I79_009654, Cell division cycle protein 27 homolog, Cricetulus griseus

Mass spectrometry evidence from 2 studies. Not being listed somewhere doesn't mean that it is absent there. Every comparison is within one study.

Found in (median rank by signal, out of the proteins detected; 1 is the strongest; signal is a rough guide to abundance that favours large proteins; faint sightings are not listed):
- CHO-K1 cells	rank 2000 of 5000 (2 studies, 1600 to 2500)
- CHO-K1GS cells	rank 3000 of 4700 (1 study)

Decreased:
- stationary phase (168 h) vs exponential growth phase (96 h) [non-antibody-producing CHO-K1GS cells grown in shake-flask culture]: 1.7x (n=4)